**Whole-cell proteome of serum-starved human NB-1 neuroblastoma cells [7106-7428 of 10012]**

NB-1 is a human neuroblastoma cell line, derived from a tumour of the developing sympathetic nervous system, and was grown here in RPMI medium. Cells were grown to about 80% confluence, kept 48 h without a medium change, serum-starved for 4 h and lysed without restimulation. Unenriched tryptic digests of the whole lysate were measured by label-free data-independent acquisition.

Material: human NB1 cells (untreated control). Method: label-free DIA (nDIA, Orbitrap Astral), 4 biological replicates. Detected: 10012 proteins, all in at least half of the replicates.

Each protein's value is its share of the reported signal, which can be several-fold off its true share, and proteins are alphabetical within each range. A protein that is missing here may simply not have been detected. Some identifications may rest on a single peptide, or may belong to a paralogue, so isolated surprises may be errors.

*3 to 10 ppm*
ABRAXAS1; ABTB2; ACAD11; ADAMTS13; AGT; ALG13; AMD1; AMOTL1; ANAPC16; ANGPTL2; ANKRD16; ANKRD54; AP1S3; AP5M1; ARHGAP32; ARHGEF39; ARHGEF9; ARK2N; ARMC5; ASB9; ASTE1; ATF7.
ATP11B; B4GALT4; BANP; BCL2L11; BCOR; BICRA; BMERB1; BMPR1A; BNIP3; BOK; BRCA2; BTBD2; C14orf119; C15orf40; C1GALT1; CACNA1S; CBR4; CCDC167; CCDC32; CCNC; CDC20; CDC37L1.
CDC42EP3; CDK17; CDK19; CDKN2A; CECR2; CELSR2; CENPE; CEP76; CES2; CHD6; CHST10; CIR1; CLASRP; CLN3; CLN8; CLSPN; CLVS2; CNST; CNTRL; COBLL1; COQ4; COX10.
CPEB4; CPT1C; CRCP; CSNK1G2; CTHRC1; CUL9; DAPK3; DCAF4; DCAF5; DDAH1; DENND1A; DENND3; DISP2; DMRTA2; DNAL1; DOCK11; DOCK4; DOLK; DOP1A; DOT1L; DTWD1; DXO.
ELF1; ENPP4; EPC1; ESRRB; ETNK1; EVI5L; FAM193A; FAM222B; FANCB; FBH1; FBXW2; FERRY3; FES; FEV; FGFR1; FHIP1B; FMN1; FOXO3B; FOXRED2; GABRB3; GATA4; GBA2.
GID4; GMNN; GPATCH2; GPATCH3; GTPBP6; GZF1; H2BC18/H2BC9; HAUS7; HDAC11; HID1; HIGD2A; HORMAD1; HTD2; ICAM5; ICE2; IDUA; IFIT1; IFNGR1; IFT56; ING1; INPP5E; KANSL3.
KAT6A; KBTBD6; KCTD1; KCTD17; KCTD21; KCTD3; KDM8; KHNYN; KIRREL1; KLC3; KLF13; KLHL12; KLHL20; L3MBTL2; L3MBTL3; LMF1; LRRC17; LRRC42; LSM11; MAF1; MAGED4; MANBAL.
MAP7; MAPDA; MAPK8IP1; MAPKAP1; MAPKAPK5; MAPKBP1; MBD1; MCF2L; MCM10; MCM9; MED26; MELTF; METTL21A; MFSD1; MGAT5; MGLL; MICOS10; MMP24; MNT; MOB3A; MSANTD2; MSX2.
MTHFSD; MTMR3; MYBL2; N4BP2; NAF1; NCOA3; NDFIP1; NEGR1; NET1; NEU3; NFATC3; NICOL1; NPAT; NRSN2; NSMCE2; NXT1; OMA1; PARP12; PAX5; PEX10; PEX26; PGPEP1.
PHACTR2; PHLDA3; PHRF1; PIAS4; PIP5K1C; PITX1; PKIG; PKN3; PKP2; PLCXD2; PLEK; PLXNA3; PLXND1; PMP2; POC1A; PPP2R3B; PPP2R3C; PPT2; PRIMPOL; PROSER1; PRR12; PRXL2C.
PTPRF; PUS10; PWWP2B; R3HCC1; RAB11FIP2; RAD1; RAD54B; RASSF8; RBIS; RGP1; RHPN2; RLIG1; RNF113B; RNF13; RNF220; RPAP2; RPL26L1; RPS6KA5; RSAD1; RTTN; RWDD2B; RYR3.
SCNM1; SELENOO; SESN1; SESN2; SESTD1; SGO1; SHFL; SHISA4; SKA1; SLC18A3; SLC25A29; SLC35B4; SLC49A4; SLC7A2; SLC9A1; SLC9A6; SLIT2; SMIM8; SMYD4; SNIP1; SNRK; SNX13.
SNX25; SOX4; SOX9; SRCIN1; SSBP4; SSH1; STK11; STON1; STRADA; STX1B; SUCO; SUOX; SYNPO; TATDN2; TBC1D8B; TCAF2; TDRD7; TET2; TFE3; TGIF1; TIMP3; TMEM130.
TMEM164; TMEM94; TMTC4; TRAK2; TRMT13; TRPC4AP; TRPM7; TTF1; TYSND1; UBN2; UBTD1; UGCG; ULK1; UPRT; UQCRH; USB1; USP40; USP42; VHL; VPS13B; WASHC2C; WDR62.
WDTC1; YJU2B; ZBTB18; ZBTB21; ZCCHC10; ZEB2; ZHX3; ZNF445; ZNF451; ZNF526; ZNF532; ZNF580; ZNF800; ZNRF2; ZSCAN18.